Title: TRM112 (Multifunctional methyltransferase subunit TRM112), Saccharomyces cerevisiae

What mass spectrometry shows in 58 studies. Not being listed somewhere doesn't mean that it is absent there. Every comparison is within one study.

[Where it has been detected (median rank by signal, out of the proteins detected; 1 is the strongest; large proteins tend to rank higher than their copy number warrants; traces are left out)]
  colonies [no. 860 of 2500 (1 study)]
  cultured cells [no. 1200 of 3300 (51 studies, middle half 820 to 1500)]
  meiotic cells [no. 1700 of 2600 (1 study)]

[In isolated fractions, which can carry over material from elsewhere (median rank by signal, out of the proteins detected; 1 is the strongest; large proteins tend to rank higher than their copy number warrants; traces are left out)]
  cultured cells, cytosol [no. 460 of 2600 (1 study)]
  cultured cells, nucleus [no. 650 of 3300 (1 study)]
  cultured cells, 78,000 g pellet [no. 700 of 2800 (1 study)]

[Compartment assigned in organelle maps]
  cytosol [yeast cells]

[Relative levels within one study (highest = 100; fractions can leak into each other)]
  fractions of cultured cells: 30 kDa filter retentate 100, 100 kDa filter retentate 86, 50 kDa filter retentate 22
  fractions of cultured cells: cytosol 100, 78,000 g pellet 44, 24,000 g pellet 28, 3,000 g pellet 26, down to 6,000 g pellet 21

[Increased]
  nitrogen limitation (C/N 30) vs carbon limitation [Saccharomyces cerevisiae chemostat cultures at dilution rate 0.2 per hour]: 1.5x (n=2)
  nitrogen limitation (C/N 50) vs carbon limitation [Saccharomyces cerevisiae chemostat cultures at dilution rate 0.2 per hour]: 2.1x (n=2)
  nitrogen limitation (C/N 115) vs carbon limitation [Saccharomyces cerevisiae chemostat cultures at dilution rate 0.2 per hour]: 2.4x (n=2)
  2 h recovery vs YPE growth, wild type [Saccharomyces cerevisiae cells]: 1.8x (n=3)
  oleate vs glucose as carbon source [whole cells of Saccharomyces cerevisiae strain BY4741]: 2.7x (n=4)
  37 °C vs 23 °C in wild type [mitochondria isolated from Saccharomyces cerevisiae YPH499 cells]: 1.9x (n=4)

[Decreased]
  tunicamycin (4 h) vs untreated [wild-type Saccharomyces cerevisiae cells grown in SCD medium]: 1.8x (n=4)
  2 ug/ml tunicamycin (3 h) vs untreated [whole-cell homogenate of Saccharomyces cerevisiae (strain SSY122) cells grown in SCD medium]: 1.6x (n=3)
  prior heat shock vs no heat shock, 1 h glucose starvation with antimycin A [haploid Saccharomyces cerevisiae cells grown in SCD medium]: 2x (n=4)

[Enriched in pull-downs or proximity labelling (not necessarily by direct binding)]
  HA-PUB1 mutant N pull-down vs background control pull-down [anti-HA pull-downs from Saccharomyces cerevisiae cell lysates]: 2.8x (n=5)